== Sema6b (Semaphorin-6B), Mus musculus ==

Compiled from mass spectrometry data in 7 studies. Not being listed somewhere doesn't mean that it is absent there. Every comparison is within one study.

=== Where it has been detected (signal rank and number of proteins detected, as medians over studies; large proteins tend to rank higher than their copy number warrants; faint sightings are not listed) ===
• cerebrospinal fluid — no. 1400 of 2200 (3 studies, 860 to 1900)
• hippocampal neurons — no. 3800 of 8000 (1 study)

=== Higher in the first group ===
• pexidartinib (PLX3397) microglia depletion vs untreated control, in cerebrospinal fluid of 3-month-old C57BL/6J mice: 1.9-fold (n=9)

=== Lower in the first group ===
• Compound 27 Elovl1 inhibitor (5 days) vs vehicle, in cytoplasmic fraction of bone marrow cells from INR leukemic mice co-cultured with bone marrow endothelial cells: 2-fold (n=3)

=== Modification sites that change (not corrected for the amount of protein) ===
• S796 phosphorylation (O54951): JAK2 V617F vs wild-type JAK2, both untreated, in mouse Ba/F3 pro-B cells expressing JAK2: 4-fold lower (n=4)
• S796 phosphorylation (O54951): quizartinib (24 h) vs untreated, in mouse Ba/F3 cells expressing FLT3-ITD with the insertion in the juxtamembrane domain: 1.7-fold lower (n=4)
• T710 and/or T714 phosphorylation (O54951): JAK2 V617F vs wild-type JAK2, both untreated, in mouse Ba/F3 pro-B cells expressing JAK2: 4-fold lower (n=4)
• T710 and/or T714 phosphorylation (O54951): EPO vs untreated, wild-type JAK2, in mouse Ba/F3 pro-B cells expressing JAK2: 1.6-fold lower (n=4)
• T792 phosphorylation (O54951): JAK2 V617F vs wild-type JAK2, both untreated, in mouse Ba/F3 pro-B cells expressing JAK2: 4.7-fold lower (n=4)
• T792 phosphorylation (O54951): EPO vs untreated, wild-type JAK2, in mouse Ba/F3 pro-B cells expressing JAK2: 2-fold lower (n=4)